## Ovis aries JEQ12_009209, 40S ribosomal protein S6

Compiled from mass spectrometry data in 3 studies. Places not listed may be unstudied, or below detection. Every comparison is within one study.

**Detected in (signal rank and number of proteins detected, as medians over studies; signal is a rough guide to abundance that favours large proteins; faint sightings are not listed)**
- liver; #710 of 4800 (1 study)
- lymphatic muscle cells; #350 of 770 (1 study)

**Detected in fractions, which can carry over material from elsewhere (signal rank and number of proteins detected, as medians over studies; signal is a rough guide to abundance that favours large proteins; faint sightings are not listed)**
- amniotic epithelial cells, culture medium; #210 of 2400 (1 study)